**GLYMA_03G147900 – Dirigent protein, Glycine max**

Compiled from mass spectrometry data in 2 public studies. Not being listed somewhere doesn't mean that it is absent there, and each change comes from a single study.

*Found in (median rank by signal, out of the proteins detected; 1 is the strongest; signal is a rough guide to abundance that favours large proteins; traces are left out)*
leaf | #1100 of 7200 (1 study)
root | #1600 of 5500 (1 study)

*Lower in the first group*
flooding (2 days) vs non-flooded, in wild type, in roots including hypocotyl of 4-day-old soybean seedlings, cultivar Enrei: 2.4x (n=3)
flooding (2 days) vs non-flooded, in mutant line, in roots including hypocotyl of 4-day-old soybean seedlings, flooding-tolerant mutant line: 2.1x (n=3)